Title: F13C5.5 Uncharacterized protein F13C5.5 in Caenorhabditis elegans

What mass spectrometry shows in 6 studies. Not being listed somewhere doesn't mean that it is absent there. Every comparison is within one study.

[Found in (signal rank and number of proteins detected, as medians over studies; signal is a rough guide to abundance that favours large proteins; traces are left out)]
- whole organism: rank 2000 of 5200 (2 studies, 1500 to 2500)
- whole body: rank 2200 of 5100 (3 studies, 1600 to 2600)
- whole animal: rank 3400 of 6000 (1 study)

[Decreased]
- whole adult C. elegans worms; day 5 vs day 1 of adulthood, wild type: 1.9x (n=4)
- whole adult C. elegans worms; day 15 vs day 1 of adulthood, wild type: 1.7x (n=4)
- whole adult C. elegans worms; daf-2(e1370) vs wild type, both at day 15 of adulthood: 1.7x (n=4)